== pof1b.S (POF1B, actin binding protein S homeolog) in Xenopus laevis [B1H1Q8] ==

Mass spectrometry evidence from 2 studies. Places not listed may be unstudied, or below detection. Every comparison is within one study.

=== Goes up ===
* dexamethasone (72 h) vs not induced, in Xenopus laevis A6-MCI kidney epithelial cells (inducible Multicilin): quantified only in 72 h (n=3)

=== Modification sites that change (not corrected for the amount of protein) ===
* S263 phosphorylation (B1H1Q8): Gwl depletion vs control antibody, at germinal vesicle breakdown, in progesterone-matured Xenopus laevis oocytes injected with HA-TRIM21 mRNA: quantified only in control GVBD (n=5)
* S263 phosphorylation (B1H1Q8): Gwl depletion vs control antibody, 4 h after germinal vesicle breakdown, in progesterone-matured Xenopus laevis oocytes injected with HA-TRIM21 mRNA: quantified only in control GVBD+4h (n=5)
* S265 phosphorylation (B1H1Q8): Gwl depletion vs control antibody, 4 h after germinal vesicle breakdown, in progesterone-matured Xenopus laevis oocytes injected with HA-TRIM21 mRNA: quantified only in control GVBD+4h (n=5)
* S509 phosphorylation (B1H1Q8): Gwl depletion vs control antibody, 4 h after germinal vesicle breakdown, in progesterone-matured Xenopus laevis oocytes injected with HA-TRIM21 mRNA: quantified only in control GVBD+4h (n=5)